Rattus norvegicus Znf48 (Zinc finger protein 48)

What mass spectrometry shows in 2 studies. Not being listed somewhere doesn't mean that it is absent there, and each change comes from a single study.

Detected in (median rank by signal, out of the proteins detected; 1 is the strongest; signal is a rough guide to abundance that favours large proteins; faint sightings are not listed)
• heart primordium	rank 4900 of 7200 (1 study)
• INS-1E cells	rank 6200 of 10000 (1 study)

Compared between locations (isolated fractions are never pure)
• nucleus vs total lysate, in Rattus norvegicus INS-1E cells: 2.5x higher (n=3)